## CLTC (Clathrin heavy chain) in Gallus gallus

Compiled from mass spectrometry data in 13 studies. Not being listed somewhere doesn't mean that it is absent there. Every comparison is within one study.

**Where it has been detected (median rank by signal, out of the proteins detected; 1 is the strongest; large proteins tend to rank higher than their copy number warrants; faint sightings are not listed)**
- bursa of Fabricius (Gallus gallus with Reticuloendotheliosis virus)  #17 of 5600 (1 study)
- embryonic fibroblasts  #46 of 2300 (1 study)
- brain  #85 of 6300 (1 study)
- DT40 cells  #100 of 5100 (2 studies, 92 to 110)
- midbrain  #130 of 5800 (1 study)
- chondrogenic micromass culture  #210 of 5900 (1 study)
- liver  #300 of 3300 (2 studies, 190 to 410)
- skeletal muscle  #190 of 1000 (1 study)
- breast muscle  #460 of 1300 (1 study)

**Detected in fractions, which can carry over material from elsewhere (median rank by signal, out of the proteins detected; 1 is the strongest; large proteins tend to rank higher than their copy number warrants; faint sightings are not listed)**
- pectoralis major muscle, sarcoplasmic reticulum  #71 of 1700 (1 study)
- egg yolk, extracellular vesicles  #41 of 490 (1 study)
- DT40 cells, chromatin  #440 of 4200 (1 study)

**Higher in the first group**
- day 15 vs day 1 of chondrogenic culture, in chondrogenic micromass cultures from chicken embryonic limb bud chondroprogenitor cells: 1.8x (n=3)
- day 6 vs day 1 of chondrogenic culture, in chondrogenic micromass cultures from chicken embryonic limb bud chondroprogenitor cells: 1.7x (n=3)

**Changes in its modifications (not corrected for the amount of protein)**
- S67 phosphorylation (F1NW23): diapause (cold storage at 16 °C for about a week) vs fresh, in chicken embryos (blastoderm): 1.7x higher (n=3)
- S67 phosphorylation (F1NW23): 4 h incubation at 37.8 °C vs diapause, in chicken embryos (blastoderm): 1.3x lower (n=3)